Lct Lactase/phlorizin hydrolase in Rattus norvegicus

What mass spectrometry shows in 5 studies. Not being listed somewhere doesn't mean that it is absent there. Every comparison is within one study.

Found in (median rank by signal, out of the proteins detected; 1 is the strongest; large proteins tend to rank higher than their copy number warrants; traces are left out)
- intestinal fluid; #44 of 480 (1 study)
- astrocytes; #840 of 3700 (1 study)
- kidney; #2800 of 5300 (2 studies, 740 to 4900)

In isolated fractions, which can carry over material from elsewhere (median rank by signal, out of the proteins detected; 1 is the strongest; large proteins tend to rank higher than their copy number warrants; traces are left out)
- kidney, mitochondria; #150 of 810 (1 study)